**rpe65a – Retinoid isomerohydrolase, Danio rerio**

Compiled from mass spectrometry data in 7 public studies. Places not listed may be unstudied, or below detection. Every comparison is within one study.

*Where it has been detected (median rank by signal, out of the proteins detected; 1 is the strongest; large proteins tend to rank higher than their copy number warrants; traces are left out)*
eye	#77 of 1700 (2 studies, 72 to 82)
larva	#170 of 1300 (3 studies, 150 to 810)
embryo	#550 of 7700 (1 study)
retina	#230 of 1300 (1 study)

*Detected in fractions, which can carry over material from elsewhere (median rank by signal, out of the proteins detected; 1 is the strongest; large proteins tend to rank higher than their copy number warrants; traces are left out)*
retina photoreceptors, outer segments	#100 of 1000 (1 study)

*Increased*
bbs1 knockout vs wild type — whole eyes of adult zebrafish — 1.7-fold (n=4)